**PI 16:1_16:1**

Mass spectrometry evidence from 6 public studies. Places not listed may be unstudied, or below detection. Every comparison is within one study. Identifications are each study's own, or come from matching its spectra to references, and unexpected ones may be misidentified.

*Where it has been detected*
- ear skin (Mus musculus) [2 studies]
- Abram cells (Canis lupus familiaris) [1 study]
- Bliley cells (Canis lupus familiaris) [1 study]
- CMT12 cells (Canis lupus familiaris) [1 study]
- CMT27 cells (Canis lupus familiaris) [1 study]
- D17 cells (Canis lupus familiaris) [1 study]
- DH82 cells (Canis lupus familiaris) [1 study]
- Gracie cells (Canis lupus familiaris) [1 study]
- HMPOS cells (Canis lupus familiaris) [1 study]
- Jones cells (Canis lupus familiaris) [1 study]
- Kinsey cells (Canis lupus familiaris) [1 study]
- Nike cells (Canis lupus familiaris) [1 study]
- OS24 cells (Canis lupus familiaris) [1 study]
- OSA8 cells (Canis lupus familiaris) [1 study]
- STSA-1 cells (Canis lupus familiaris) [1 study]
- Tyler1 cells (Canis lupus familiaris) [1 study]
- Tyler2 cells (Canis lupus familiaris) [1 study]
- A549 cells (Homo sapiens) [1 study]
- A549 cells (Homo sapiens with Rickettsia parkeri) [1 study]
- MIA PaCa-2 cells (Homo sapiens) [1 study]
- spleen (Myotis lucifugus) [1 study]
- spleen (Myotis lucifugus with Pseudogymnoascus destructans) [1 study]

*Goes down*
- ear skin of mice at 10 weeks of age; Spade vs wild type at 10 weeks: 2.1x (n=3)